Human glioblastoma stem-like cells: lysosome immunoprecipitates versus control immunoprecipitates, vehicle-treated

Patient-derived glioblastoma stem-like cells are tumour-initiating cells that depend heavily on an intact endolysosomal system. Lysosomes were captured intact from cells carrying an HA-tagged lysosomal bait using anti-HA beads. Parallel pulls from FLAG-tag control cells show what binds the beads nonspecifically. Both sets of cells received only DMSO vehicle, so this comparison defines what the lysosome pull-down specifically recovers.

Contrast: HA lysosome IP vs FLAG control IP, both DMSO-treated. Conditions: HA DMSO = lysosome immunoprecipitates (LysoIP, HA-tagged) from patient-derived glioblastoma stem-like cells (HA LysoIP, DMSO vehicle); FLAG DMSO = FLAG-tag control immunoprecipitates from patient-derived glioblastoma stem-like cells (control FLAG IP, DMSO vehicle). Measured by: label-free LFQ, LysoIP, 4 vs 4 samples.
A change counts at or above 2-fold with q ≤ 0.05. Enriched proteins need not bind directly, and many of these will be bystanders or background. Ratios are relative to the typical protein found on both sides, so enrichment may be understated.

Of 1401 proteins tested, 192 were enriched.

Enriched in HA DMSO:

| symbol | accession | name | fold | consistent replicates |
| --- | --- | --- | --- | --- |
| GGH | Q92820 | Gamma-glutamyl hydrolase | 90× | 2/2 |
| PLBD2 | Q8NHP8 | Putative phospholipase B-like 2 | 37× | 2/2 |
| GOLGB1 | Q14789 | Golgin subfamily B member 1 | 29× | 3/3 |
| CTSD | P07339 | Cathepsin D | 27× | 4/4 |
| CTSC | P53634 | Dipeptidyl peptidase 1 | 25× | 4/4 |
| TPP1 | O14773 | Tripeptidyl-peptidase 1 | 21× | 4/4 |
| FLOT2 | Q14254 | Flotillin-2 | 20× | 4/4 |
| ATP6V1B2 | P21281 | V-type proton ATPase subunit B, brain isoform | 20× | 4/4 |
| ATP6V1H | Q9UI12 | V-type proton ATPase subunit H | 20× | 2/2 |
| PSAP | P07602 | Prosaposin | 17× | 2/2 |
| GOLIM4 | O00461 | Golgi integral membrane protein 4 | 17× | 2/2 |
| FLOT1 | O75955 | Flotillin-1 | 15× | 4/4 |
| GLA | P06280 | Alpha-galactosidase A | 15× | 2/2 |
| GLG1 | Q92896 | Golgi apparatus protein 1 | 14× | 4/4 |
| LGALS3BP | Q08380 | Galectin-3-binding protein | 14× | 3/3 |
| FTL | P02792 | Ferritin light chain | 14× | 4/4 |
| NUCB1 | Q02818 | Nucleobindin-1 | 12× | 3/3 |
| EEA1 | Q15075 | Early endosome antigen 1 | 12× | 4/4 |
| GOLGA2 | Q08379 | Golgin subfamily A member 2 | 11× | 4/4 |
| ZFPL1 | O95159 | Zinc finger protein-like 1 | 11× | 3/3 |
| SDF4 | Q9BRK5 | 45 kDa calcium-binding protein | 10× | 3/3 |
| ATP6V1A | P38606 | V-type proton ATPase catalytic subunit A | 10× | 3/3 |
| PPT1 | P50897 | Palmitoyl-protein thioesterase 1 | 10× | 2/2 |
| NUCB2 | P80303 | Nucleobindin-2 | 9.1× | 2/2 |
| GALNT2 | Q10471 | Polypeptide N-acetylgalactosaminyltransferase 2 | 8.6× | 4/4 |
| LAMP2 | P13473 | Lysosome-associated membrane glycoprotein 2 | 8.5× | 2/2 |
| VTI1B | Q9UEU0 | Vesicle transport through interaction with t-SNAREs homolog 1B | 8.2× | 3/3 |
| IGF2R | P11717 | Cation-independent mannose-6-phosphate receptor | 7.4× | 4/4 |
| BPNT2 | Q9NX62 | Golgi-resident adenosine 3',5'-bisphosphate 3'-phosphatase | 7.2× | 2/2 |
| FTH1 | P02794 | Ferritin heavy chain | 7× | 3/3 |
| ACBD3 | Q9H3P7 | Golgi resident protein GCP60 | 7× | 3/3 |
| TM9SF3 | Q9HD45 | Transmembrane 9 superfamily member 3 | 6.3× | 4/4 |
| TM9SF2 | Q99805 | Transmembrane 9 superfamily member 2 | 6.1× | 3/3 |
| GOSR1 | O95249 | Golgi SNAP receptor complex member 1 | 5.9× | 3/3 |
| TNC | P24821 | Tenascin | 5.9× | 4/4 |
| ATP6V1G1 | O75348 | V-type proton ATPase subunit G 1 | 5.6× | 4/4 |
| HEXB | P07686 | Beta-hexosaminidase subunit beta | 5.3× | 3/3 |
| OGDH | Q02218 | 2-oxoglutarate dehydrogenase complex component E1 | 4.8× | 3/3 |
| NSF | P46459 | Vesicle-fusing ATPase | 4.6× | 4/4 |
| BLMH | Q13867 | Bleomycin hydrolase | 4.4× | 3/3 |
| TICAM2/TMED7 | Q86XR7 | TIR domain-containing adapter molecule 2 | 4.3× | 4/4 |
| APP | P05067 | Amyloid-beta precursor protein | 4.3× | 4/4 |
| OAT | P04181 | Ornithine aminotransferase, mitochondrial | 4.3× | 4/4 |
| VPS35 | Q96QK1 | Vacuolar protein sorting-associated protein 35 | 4.3× | 4/4 |
| TMEM106B | Q9NUM4 | Transmembrane protein 106B | 4.2× | 2/2 |
| IDH3B | O43837 | Isocitrate dehydrogenase [NAD] subunit beta, mitochondrial | 4.2× | 3/3 |
| M6PR | P20645 | Cation-dependent mannose-6-phosphate receptor | 3.8× | 4/4 |
| DNAJA3 | Q96EY1 | DnaJ homolog subfamily A member 3, mitochondrial | 3.8× | 2/2 |
| TBRG4 | Q969Z0 | FAST kinase domain-containing protein 4 | 3.8× | 4/4 |
| VPS45 | Q9NRW7 | Vacuolar protein sorting-associated protein 45 | 3.7× | 2/2 |
| SQSTM1 | Q13501 | Sequestosome-1 | 3.6× | 4/4 |
| GPD2 | P43304 | Glycerol-3-phosphate dehydrogenase, mitochondrial | 3.6× | 4/4 |
| IDH2 | P48735 | Isocitrate dehydrogenase [NADP], mitochondrial | 3.4× | 4/4 |
| SDHA | P31040 | Succinate dehydrogenase [ubiquinone] flavoprotein subunit, mitochondrial | 3.4× | 4/4 |
| ALDH18A1 | P54886 | Delta-1-pyrroline-5-carboxylate synthase | 3.4× | 4/4 |
| NAPA | P54920 | Alpha-soluble NSF attachment protein | 3.3× | 4/4 |
| FH | P07954 | Fumarate hydratase, mitochondrial | 3.2× | 4/4 |
| LMAN2 | Q12907 | Vesicular integral-membrane protein VIP36 | 3.2× | 4/4 |
| ALDH2 | P05091 | Aldehyde dehydrogenase, mitochondrial | 3.2× | 4/4 |
| GLS | O94925 | Glutaminase kidney isoform, mitochondrial | 3.2× | 4/4 |
| TUFM | P49411 | Elongation factor Tu, mitochondrial | 3.1× | 4/4 |
| ATP6V0A1 | Q93050 | V-type proton ATPase 116 kDa subunit a 1 | 3.1× | 4/4 |
| ARMC10 | Q8N2F6 | Armadillo repeat-containing protein 10 | 3.1× | 3/3 |
| ERGIC2 | Q96RQ1 | Endoplasmic reticulum-Golgi intermediate compartment protein 2 | 3× | 2/2 |
| UQCRC2 | P22695 | Cytochrome b-c1 complex subunit 2, mitochondrial | 3× | 4/4 |
| AK2 | P54819 | Adenylate kinase 2, mitochondrial | 3× | 4/4 |
| QPRT | Q15274 | Nicotinate-nucleotide pyrophosphorylase [carboxylating] | 3× | 3/3 |
| CYC1 | P08574 | Cytochrome c1, heme protein, mitochondrial | 2.9× | 3/3 |
| PRDX4 | Q13162 | Peroxiredoxin-4 | 2.9× | 4/4 |
| ATAD3A | Q9NVI7 | ATPase family AAA domain-containing protein 3A | 2.9× | 4/4 |
| RCN1 | Q15293 | Reticulocalbin-1 | 2.8× | 3/3 |
| MRPS7 | Q9Y2R9 | Small ribosomal subunit protein uS7m | 2.8× | 3/3 |
| LMAN1 | P49257 | Protein ERGIC-53 | 2.8× | 4/4 |
| JUP | P14923 | Junction plakoglobin | 2.8× | 3/3 |
| PYCR1 | P32322 | Pyrroline-5-carboxylate reductase 1, mitochondrial | 2.8× | 4/4 |
| STX18 | Q9P2W9 | Syntaxin-18 | 2.8× | 3/3 |
| HGS | O14964 | Hepatocyte growth factor-regulated tyrosine kinase substrate | 2.7× | 3/3 |
| CLPX | O76031 | ATP-dependent clpX-like chaperone, mitochondrial | 2.7× | 3/3 |
| RAB2A | P61019 | Ras-related protein Rab-2A | 2.7× | 4/4 |
| VDAC3 | Q9Y277 | Non-selective voltage-gated ion channel VDAC3 | 2.7× | 4/4 |
| PHB1 | P35232 | Prohibitin 1 | 2.7× | 3/3 |
| DLD | P09622 | Dihydrolipoyl dehydrogenase, mitochondrial | 2.7× | 4/4 |
| SACM1L | Q9NTJ5 | Phosphatidylinositol-3-phosphatase SAC1 | 2.7× | 3/3 |
| IGFBP2 | P18065 | Insulin-like growth factor-binding protein 2 | 2.7× | 4/4 |
| TACO1 | Q9BSH4 | Translational activator of cytochrome c oxidase 1 | 2.7× | 3/3 |
| ACO2 | Q99798 | Aconitate hydratase, mitochondrial | 2.7× | 4/4 |
| STXBP2 | Q15833 | Syntaxin-binding protein 2 | 2.6× | 3/3 |
| LONP1 | P36776 | Lon protease homolog, mitochondrial | 2.6× | 4/4 |
| APMAP | Q9HDC9 | Adipocyte plasma membrane-associated protein | 2.6× | 4/4 |
| ECHS1 | P30084 | Enoyl-CoA hydratase, mitochondrial | 2.6× | 4/4 |
| SLC4A2 | P04920 | Anion exchange protein 2 | 2.6× | 3/3 |
| HSPA9 | P38646 | Stress-70 protein, mitochondrial | 2.6× | 4/4 |
| TMED2 | Q15363 | Transmembrane emp24 domain-containing protein 2 | 2.6× | 4/4 |
| RER1 | O15258 | Protein RER1 | 2.6× | 4/4 |
| MTHFD2 | P13995 | Bifunctional methylenetetrahydrofolate dehydrogenase/cyclohydrolase, mitochondrial | 2.6× | 4/4 |
| NIPSNAP1 | Q9BPW8 | Protein NipSnap homolog 1 | 2.6× | 4/4 |
| SCFD1 | Q8WVM8 | Sec1 family domain-containing protein 1 | 2.5× | 4/4 |
| VAPA | Q9P0L0 | Vesicle-associated membrane protein-associated protein A | 2.5× | 4/4 |
| PDIA6 | Q15084 | Protein disulfide-isomerase A6 | 2.5× | 4/4 |
| ACADVL | P49748 | Very long-chain specific acyl-CoA dehydrogenase, mitochondrial | 2.5× | 4/4 |
| CRYZ | Q08257 | Quinone oxidoreductase | 2.5× | 4/4 |
| HK1 | P19367 | Hexokinase-1 | 2.5× | 4/4 |
| ERP44 | Q9BS26 | Endoplasmic reticulum resident protein 44 | 2.5× | 3/3 |
| NDUFB9 | Q9Y6M9 | NADH dehydrogenase [ubiquinone] 1 beta subcomplex subunit 9 | 2.5× | 3/3 |
| MRPS27 | Q92552 | Small ribosomal subunit protein mS27 | 2.4× | 3/3 |
| GLUD1/GLUD2 | P00367 | Glutamate dehydrogenase 1, mitochondrial | 2.4× | 4/4 |
| ATG9A | Q7Z3C6 | Autophagy-related protein 9A | 2.4× | 4/4 |
| LRPPRC | P42704 | Leucine-rich PPR motif-containing protein, mitochondrial | 2.4× | 4/4 |
| HIBCH | Q6NVY1 | 3-hydroxyisobutyryl-CoA hydrolase, mitochondrial | 2.4× | 4/4 |
| CAT | P04040 | Catalase | 2.4× | 4/4 |
| MTCH2 | Q9Y6C9 | Mitochondrial carrier homolog 2 | 2.4× | 4/4 |
| SLIRP | Q9GZT3 | SRA stem-loop-interacting RNA-binding protein, mitochondrial | 2.4× | 4/4 |
| TXNDC5 | Q8NBS9 | Thioredoxin domain-containing protein 5 | 2.3× | 4/4 |
| MCCC2 | Q9HCC0 | Methylcrotonoyl-CoA carboxylase beta chain, mitochondrial | 2.3× | 4/4 |
| ME2 | P23368 | NAD-dependent malic enzyme, mitochondrial | 2.3× | 4/4 |
| MYO6 | Q9UM54 | Unconventional myosin-VI | 2.2× | 3/3 |
| ATP5PB | P24539 | ATP synthase peripheral stalk subunit b, mitochondrial | 2.2× | 4/4 |
| COPB2 | P35606 | Coatomer subunit beta' | 2.2× | 4/4 |
| LAMC1 | P11047 | Laminin subunit gamma-1 | 2.2× | 4/4 |
| IMMT | Q16891 | MICOS complex subunit MIC60 | 2.2× | 4/4 |
| PMPCB | O75439 | Mitochondrial-processing peptidase subunit beta | 2.2× | 4/4 |
| GOT2 | P00505 | Aspartate aminotransferase, mitochondrial | 2.2× | 4/4 |
| PTRH2 | Q9Y3E5 | Peptidyl-tRNA hydrolase 2, mitochondrial | 2.2× | 4/4 |
| PLOD1 | Q02809 | Procollagen-lysine,2-oxoglutarate 5-dioxygenase 1 | 2.2× | 4/4 |
| PREB | Q9HCU5 | Guanine nucleotide-exchange factor SEC12 | 2.2× | 3/3 |
| PYCR2 | Q96C36 | Pyrroline-5-carboxylate reductase 2 | 2.1× | 3/3 |
| ATP5PO | P48047 | ATP synthase peripheral stalk subunit OSCP, mitochondrial | 2.1× | 4/4 |
| IMPDH2 | P12268 | Inosine-5'-monophosphate dehydrogenase 2 | 2.1× | 4/4 |
| CALU | O43852 | Calumenin | 2.1× | 4/4 |
| DHRS7 | Q9Y394 | Dehydrogenase/reductase SDR family member 7 | 2.1× | 4/4 |
| AIFM1 | O95831 | Apoptosis-inducing factor 1, mitochondrial | 2.1× | 4/4 |
| NCLN | Q969V3 | BOS complex subunit NCLN | 2.1× | 4/4 |
| IARS2 | Q9NSE4 | Isoleucine--tRNA ligase, mitochondrial | 2.1× | 4/4 |
| HDHD5 | Q9BXW7 | Haloacid dehalogenase-like hydrolase domain-containing 5 | 2× | 4/4 |
| CNPY2 | Q9Y2B0 | Protein canopy homolog 2 | 2× | 4/4 |
| SHMT2 | P34897 | Serine hydroxymethyltransferase, mitochondrial | 2× | 4/4 |

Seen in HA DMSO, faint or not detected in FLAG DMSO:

| symbol | protein id | protein name | replicates detected |
| --- | --- | --- | --- |
| LIPA | P38571 | Lysosomal acid lipase/cholesteryl ester hydrolase | 4/4 |
| PRCP | P42785 | Lysosomal Pro-X carboxypeptidase | 4/4 |
| ASAH1 | Q13510 | Acid ceramidase | 4/4 |
| CTSA | P10619 | Lysosomal protective protein | 4/4 |
| NEU1 | Q99519 | Sialidase-1 | 4/4 |
| LAMTOR1 | Q6IAA8 | Ragulator complex protein LAMTOR1 | 4/4 |
| GNS | P15586 | N-acetylglucosamine-6-sulfatase | 4/4 |
| GBA1 | P04062 | Lysosomal acid glucosylceramidase | 4/4 |
| RNASET2 | O00584 | Ribonuclease T2 | 4/4 |
| LAMTOR3 | Q9UHA4 | Ragulator complex protein LAMTOR3 | 4/4 |
| MAN2B1 | O00754 | Lysosomal alpha-mannosidase | 4/4 |
| NPC1 | O15118 | NPC intracellular cholesterol transporter 1 | 4/4 |
| CPVL | Q9H3G5 | Probable serine carboxypeptidase CPVL | 4/4 |
| LAMP1 | P11279 | Lysosome-associated membrane glycoprotein 1 | 4/4 |
| GLB1 | P16278 | Beta-galactosidase | 4/4 |
| ABCB6 | Q9NP58 | ATP-binding cassette sub-family B member 6 | 4/4 |
| CTSB | P07858 | Cathepsin B | 4/4 |
| GOLM1 | Q8NBJ4 | Golgi membrane protein 1 | 4/4 |
| LGMN | Q99538 | Legumain | 4/4 |
| NAGLU | P54802 | Alpha-N-acetylglucosaminidase | 4/4 |
| STK11IP | Q8N1F8 | Serine/threonine-protein kinase 11-interacting protein | 4/4 |
| FUCA1 | P04066 | Tissue alpha-L-fucosidase | 4/4 |
| SLC35F6 | Q8N357 | Solute carrier family 35 member F6 | 4/4 |
| GRN | P28799 | Progranulin | 4/4 |
| TRIP11 | Q15643 | Thyroid receptor-interacting protein 11 | 4/4 |
| ARL8B | Q9NVJ2 | ADP-ribosylation factor-like protein 8B | 4/4 |
| SPNS1 | Q9H2V7 | Protein spinster homolog 1 | 4/4 |
| ATP6V1C1 | P21283 | V-type proton ATPase subunit C 1 | 4/4 |
| RRAGC | Q9HB90 | Ras-related GTP-binding protein C | 4/4 |
| KIAA2013 | Q8IYS2 | Uncharacterized protein KIAA2013 | 4/4 |
| TMF1 | P82094 | TATA element modulatory factor | 4/4 |
| OSBPL1A | Q9BXW6 | Oxysterol-binding protein-related protein 1 | 4/4 |
| GPR155 | Q7Z3F1 | Lysosomal cholesterol signaling protein | 4/4 |
| MANBA | O00462 | Beta-mannosidase | 4/4 |
| ACP2 | P11117 | Lysosomal acid phosphatase | 4/4 |
| QSOX2 | Q6ZRP7 | Sulfhydryl oxidase 2 | 4/4 |
| BORCS6 | Q96GS4 | BLOC-1-related complex subunit 6 | 4/4 |
| DPP7 | Q9UHL4 | Dipeptidyl peptidase 2 | 4/4 |
| TMEM59 | Q9BXS4 | Transmembrane protein 59 | 4/4 |
| PI4K2A | Q9BTU6 | Phosphatidylinositol 4-kinase type 2-alpha | 4/4 |
| ENPP4 | Q9Y6X5 | Bis(5'-adenosyl)-triphosphatase ENPP4 | 4/4 |
| SIAE | Q9HAT2 | Sialate O-acetylesterase | 4/4 |
| LMBRD1 | Q9NUN5 | Lysosomal cobalamin transport escort protein LMBD1 | 4/4 |
| SGSH | P51688 | N-sulphoglucosamine sulphohydrolase | 4/4 |
| GALNS | P34059 | N-acetylgalactosamine-6-sulfatase | 4/4 |
| CLCN6 | P51797 | H(+)/Cl(-) exchange transporter 6 | 4/4 |
| CLCN3 | P51790 | H(+)/Cl(-) exchange transporter 3 | 4/4 |
| TMED4 | Q7Z7H5 | Transmembrane emp24 domain-containing protein 4 | 4/4 |
| GALNT7 | Q86SF2 | N-acetylgalactosaminyltransferase 7 | 4/4 |
| SPRYD7 | Q5W111 | SPRY domain-containing protein 7 | 4/4 |
| TGOLN2 | O43493 | Trans-Golgi network integral membrane protein 2 | 4/4 |
| LNPEP | Q9UIQ6 | Leucyl-cystinyl aminopeptidase | 4/4 |
| OSBPL9 | Q96SU4 | Oxysterol-binding protein-related protein 9 | 4/4 |
| MGAT2 | Q10469 | Alpha-1,6-mannosyl-glycoprotein 2-beta-N-acetylglucosaminyltransferase | 4/4 |
| COL11A1 | P12107 | Collagen alpha-1(XI) chain | 4/4 |
| UXS1 | Q8NBZ7 | UDP-glucuronic acid decarboxylase 1 | 4/4 |

The most enriched proteins are lysosomal hydrolases (cathepsins C and D, tripeptidyl-peptidase 1, alpha-galactosidase), the hydrolase cofactor prosaposin, V-ATPase subunits and lysosomal membrane proteins such as LAMP2. The Ragulator components LAMTOR1 and LAMTOR3 and the cholesterol exporter NPC1 were detected only in the lysosome pulls. Golgi proteins (golgins, GLG1, GOLIM4) and the early endosome marker EEA1 are also strongly enriched, so the captured material includes Golgi and endosomal membranes along with lysosomes.